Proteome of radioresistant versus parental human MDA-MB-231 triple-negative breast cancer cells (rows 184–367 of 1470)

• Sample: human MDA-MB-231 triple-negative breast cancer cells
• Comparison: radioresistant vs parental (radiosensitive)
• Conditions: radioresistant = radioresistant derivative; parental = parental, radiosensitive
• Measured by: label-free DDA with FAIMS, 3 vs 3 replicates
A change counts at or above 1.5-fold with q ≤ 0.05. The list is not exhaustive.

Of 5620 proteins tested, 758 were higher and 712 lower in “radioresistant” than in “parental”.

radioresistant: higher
SYTL4 [Q96C24]: 3.7-fold, 3/3 agree; CPT2 [P23786]: 3.6-fold, 3/3 agree; SSBP1 [Q04837]: 3.6-fold, 3/3 agree; ALDH6A1 [Q02252]: 3.5-fold, 3/3 agree; IMPDH1 [P20839]: 3.5-fold, 3/3 agree; GSTK1 [Q9Y2Q3]: 3.5-fold, 3/3 agree; PSMD10 [O75832]: 3.5-fold, 3/3 agree; STAT5B [P51692]: 3.4-fold, 3/3 agree; SCRN3 [Q0VDG4]: 3.4-fold, 3/3 agree; SERPINB1 [P30740]: 3.4-fold, 3/3 agree; AASS [Q9UDR5]: 3.4-fold, 3/3 agree; TSC22D4 [Q9Y3Q8]: 3.4-fold, 3/3 agree; PSMB10 [P40306]: 3.4-fold, 3/3 agree; ITPR3 [Q14573]: 3.4-fold, 3/3 agree; STEAP1 [Q9UHE8]: 3.3-fold, 3/3 agree; MMUT [P22033]: 3.3-fold, 3/3 agree; ADAM8 [P78325]: 3.3-fold, 3/3 agree; MSRB2 [Q9Y3D2]: 3.3-fold, 3/3 agree; ARL4C [P56559]: 3.3-fold, 3/3 agree; ACAD10 [Q6JQN1]: 3.3-fold, 3/3 agree; LIMK1 [P53667]: 3.3-fold, 3/3 agree.
EHBP1L1 [Q8N3D4]: 3.3-fold, 3/3 agree; DNAJC2 [Q99543]: 3.2-fold, 3/3 agree; DCAF10 [Q5QP82]: 3.2-fold, 3/3 agree; TES [Q9UGI8]: 3.2-fold, 3/3 agree; BLVRB [P30043]: 3.2-fold, 3/3 agree; GSTZ1 [O43708]: 3.2-fold, 3/3 agree; COPG2 [Q9UBF2]: 3.2-fold, 3/3 agree; TRADD [Q15628]: 3.2-fold, 3/3 agree; COMTD1 [Q86VU5]: 3.1-fold, 3/3 agree; KLHL4 [Q9C0H6]: 3.1-fold, 3/3 agree; WASL [O00401]: 3.1-fold, 3/3 agree; PSAP [P07602]: 3.1-fold, 3/3 agree; KYAT1 [Q16773]: 3.1-fold, 3/3 agree; IQSEC2 [Q5JU85]: 3.1-fold, 3/3 agree; RNF213 [Q63HN8]: 3.1-fold, 3/3 agree; AJUBA [Q96IF1]: 3.1-fold, 3/3 agree; MDC1 [Q14676]: 3.1-fold, 3/3 agree; AHR [P35869]: 3.1-fold, 3/3 agree; ACADS [P16219]: 3.1-fold, 3/3 agree; BNIP3 [Q12983]: 3.1-fold, 3/3 agree; TAPBP [O15533]: 3.1-fold, 3/3 agree.
PRAG1 [Q86YV5]: 3-fold, 3/3 agree; PDK1 [Q15118]: 3-fold, 3/3 agree; TAP1 [Q03518]: 3-fold, 3/3 agree; F2RL1 [P55085]: 3-fold, 3/3 agree; LAMP2 [P13473]: 3-fold, 3/3 agree; TKFC [Q3LXA3]: 3-fold, 3/3 agree; FUNDC2 [Q9BWH2]: 3-fold, 3/3 agree; RHOB [P62745]: 3-fold, 3/3 agree; CAPZA2 [P47755]: 3-fold, 3/3 agree; HLA-C [P10321]: 3-fold, 3/3 agree; LPIN1 [Q14693]: 3-fold, 3/3 agree; PLCD3 [Q8N3E9]: 2.9-fold, 3/3 agree; ATG16L1 [Q676U5]: 2.9-fold, 3/3 agree; ACSF2 [Q96CM8]: 2.9-fold, 3/3 agree; AK3 [Q9UIJ7]: 2.9-fold, 3/3 agree; CAV2 [P51636]: 2.9-fold, 3/3 agree; JAG1 [P78504]: 2.9-fold, 3/3 agree; CC2D1B [Q5T0F9]: 2.9-fold, 3/3 agree; VAMP7 [P51809]: 2.8-fold, 3/3 agree; TNFRSF10B [O14763]: 2.8-fold, 3/3 agree; MTIF2 [P46199]: 2.8-fold, 3/3 agree.
STUB1 [Q9UNE7]: 2.8-fold, 3/3 agree; NUDT12 [Q9BQG2]: 2.8-fold, 3/3 agree; ZC3HC1 [Q86WB0]: 2.8-fold, 3/3 agree; ARL8A [Q96BM9]: 2.8-fold, 3/3 agree; CCDC25 [Q86WR0]: 2.8-fold, 3/3 agree; PYM1 [Q9BRP8]: 2.7-fold, 3/3 agree; DHRS1 [Q96LJ7]: 2.7-fold, 3/3 agree; GOLGA5 [Q8TBA6]: 2.7-fold, 3/3 agree; CEP41 [Q9BYV8]: 2.7-fold, 3/3 agree; ENPP1 [P22413]: 2.7-fold, 3/3 agree; LPCAT1 [Q8NF37]: 2.7-fold, 3/3 agree; PGM2L1 [Q6PCE3]: 2.7-fold, 3/3 agree; RBKS [Q9H477]: 2.7-fold, 3/3 agree; DOCK10 [Q96BY6]: 2.7-fold, 3/3 agree; TYK2 [P29597]: 2.7-fold, 2/2 agree; ZC2HC1A [Q96GY0]: 2.7-fold, 3/3 agree; ITGA2 [P17301]: 2.6-fold, 3/3 agree; SRBD1 [Q8N5C6]: 2.6-fold, 3/3 agree; WDFY1 [Q8IWB7]: 2.6-fold, 3/3 agree; TAP2 [Q03519]: 2.6-fold, 3/3 agree; ARF5 [P84085]: 2.6-fold, 3/3 agree.
MRM1 [Q6IN84]: 2.6-fold, 3/3 agree; PLAU [P00749]: 2.6-fold, 3/3 agree; FAH [P16930]: 2.6-fold, 3/3 agree; FIS1 [Q9Y3D6]: 2.6-fold, 3/3 agree; COQ5 [Q5HYK3]: 2.6-fold, 3/3 agree; NDUFA10 [O95299]: 2.6-fold, 3/3 agree; SPINT2 [O43291]: 2.6-fold, 3/3 agree; LRCH4 [O75427]: 2.6-fold, 3/3 agree.

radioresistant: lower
CHKA [P35790]: 3.7-fold, 3/3 agree; POLE2 [P56282]: 3.6-fold, 3/3 agree; FAM83D [Q9H4H8]: 3.6-fold, 3/3 agree; P3H3 [Q8IVL6]: 3.6-fold, 3/3 agree; ALKBH3 [Q96Q83]: 3.6-fold, 3/3 agree; LRR1 [Q96L50]: 3.6-fold, 3/3 agree; BRD7 [Q9NPI1]: 3.6-fold, 2/2 agree; AKT3 [Q9Y243]: 3.5-fold, 3/3 agree; DPH7 [Q9BTV6]: 3.5-fold, 3/3 agree; SYDE1 [Q6ZW31]: 3.5-fold, 3/3 agree; RRP1 [P56182]: 3.5-fold, 3/3 agree; PHC3 [Q8NDX5]: 3.5-fold, 3/3 agree; WRAP53 [Q9BUR4]: 3.4-fold, 3/3 agree; FPGS [Q05932]: 3.4-fold, 3/3 agree; RRP36 [Q96EU6]: 3.4-fold, 3/3 agree.
SPTLC2 [O15270]: 3.4-fold, 3/3 agree; VRK3 [Q8IV63]: 3.3-fold, 3/3 agree; ELMOD2 [Q8IZ81]: 3.3-fold, 3/3 agree; RAD18 [Q9NS91]: 3.3-fold, 3/3 agree; TEX30 [Q5JUR7]: 3.3-fold, 3/3 agree; FBLIM1 [Q8WUP2]: 3.3-fold, 3/3 agree; TBC1D4 [O60343]: 3.2-fold, 3/3 agree; TGFB1 [P01137]: 3.2-fold, 3/3 agree; SDF2 [Q99470]: 3.2-fold, 3/3 agree; RMDN2 [Q96LZ7]: 3.2-fold, 3/3 agree; PSAT1 [Q9Y617]: 3.2-fold, 3/3 agree; MYH10 [P35580]: 3.2-fold, 3/3 agree; SEMA3C [Q99985]: 3.2-fold, 3/3 agree; RAB4A [P20338]: 3.2-fold, 3/3 agree; CTSC [P53634]: 3.1-fold, 3/3 agree.
BRD3 [Q15059]: 3.1-fold, 3/3 agree; CCN2 [P29279]: 3.1-fold, 3/3 agree; ACTR8 [Q9H981]: 3.1-fold, 3/3 agree; NR2F2 [P24468]: 3.1-fold, 3/3 agree; KCTD12 [Q96CX2]: 3.1-fold, 3/3 agree; CORO1A [P31146]: 3.1-fold, 3/3 agree; CSNK1E [P49674]: 3.1-fold, 3/3 agree; ARHGAP10 [A1A4S6]: 3-fold, 3/3 agree; WDR76 [Q9H967]: 3-fold, 3/3 agree; PLAUR [Q03405]: 3-fold, 3/3 agree; USP33 [Q8TEY7]: 3-fold, 3/3 agree; TIMM17A [Q99595]: 3-fold, 3/3 agree; INTS3 [Q68E01]: 3-fold, 3/3 agree; FAM98C [Q17RN3]: 3-fold, 3/3 agree; MORC2 [Q9Y6X9]: 3-fold, 3/3 agree.
CEP44 [Q9C0F1]: 2.9-fold, 3/3 agree; SMG7 [Q92540]: 2.9-fold, 3/3 agree; TRIM28 [Q13263]: 2.9-fold, 3/3 agree; ZNF326 [Q5BKZ1]: 2.9-fold, 3/3 agree; C2CD3 [Q4AC94]: 2.9-fold, 3/3 agree; SMYD3 [Q9H7B4]: 2.9-fold, 3/3 agree; TBCEL [Q5QJ74]: 2.9-fold, 3/3 agree; YEATS2 [Q9ULM3]: 2.9-fold, 2/2 agree; CTNNB1 [P35222]: 2.9-fold, 3/3 agree; ZNF574 [Q6ZN55]: 2.9-fold, 3/3 agree; SLC7A5 [Q01650]: 2.9-fold, 3/3 agree; USP1 [O94782]: 2.9-fold, 3/3 agree; POMK [Q9H5K3]: 2.9-fold, 3/3 agree; GNL2 [Q13823]: 2.8-fold, 3/3 agree; ASNS [P08243]: 2.8-fold, 3/3 agree.
AFAP1 [Q8N556]: 2.8-fold, 3/3 agree; DCP1A [Q9NPI6]: 2.8-fold, 3/3 agree; TOR3A [Q9H497]: 2.8-fold, 3/3 agree; ZCCHC8 [Q6NZY4]: 2.8-fold, 3/3 agree; JUNB [P17275]: 2.8-fold, 3/3 agree; SAC3D1 [A6NKF1]: 2.8-fold, 3/3 agree; ZNF384 [Q8TF68]: 2.8-fold, 3/3 agree; RRP7A [Q9Y3A4]: 2.8-fold, 3/3 agree; WDR18 [Q9BV38]: 2.8-fold, 3/3 agree; INPP4B [O15327]: 2.8-fold, 3/3 agree; CENATAC [Q86UT8]: 2.8-fold, 2/2 agree; ASS1 [P00966]: 2.7-fold, 3/3 agree; NOSIP [Q9Y314]: 2.7-fold, 3/3 agree; OGFOD3 [Q6PK18]: 2.7-fold, 3/3 agree; RIOX1 [Q9H6W3]: 2.7-fold, 3/3 agree.
UNG [P13051]: 2.7-fold, 3/3 agree; CSNK1D [P48730]: 2.7-fold, 3/3 agree; PTX3 [P26022]: 2.7-fold, 3/3 agree; CLGN [O14967]: 2.7-fold, 3/3 agree; ZCCHC4 [Q9H5U6]: 2.7-fold, 3/3 agree; USP13 [Q92995]: 2.7-fold, 3/3 agree; PRPF38B [Q5VTL8]: 2.7-fold, 3/3 agree; HACL1 [Q9UJ83]: 2.7-fold, 3/3 agree; PLRG1 [O43660]: 2.7-fold, 3/3 agree; SPOUT1 [Q5T280]: 2.7-fold, 3/3 agree; KMT2B [Q9UMN6]: 2.6-fold, 2/2 agree; EZH2 [Q15910]: 2.6-fold, 3/3 agree; CDC42EP1 [Q00587]: 2.6-fold, 3/3 agree; CCN1 [O00622]: 2.6-fold, 3/3 agree; PACC1 [Q9H813]: 2.6-fold, 3/3 agree.
NFKB2 [Q00653]: 2.6-fold, 3/3 agree; DDX31 [Q9H8H2]: 2.6-fold, 2/2 agree.